**Cathepsin L (CTSL), Macaca mulatta**

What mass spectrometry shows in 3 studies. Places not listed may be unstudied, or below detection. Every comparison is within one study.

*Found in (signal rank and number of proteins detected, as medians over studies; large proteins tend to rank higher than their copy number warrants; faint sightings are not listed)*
- seminal plasma	#190 of 1600 (1 study)
- cerebrospinal fluid	#450 of 750 (1 study)

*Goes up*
- gestation day 135 vs day 85 [albumin-depleted amniotic fluid from pregnant rhesus macaques]: 2x (n=7)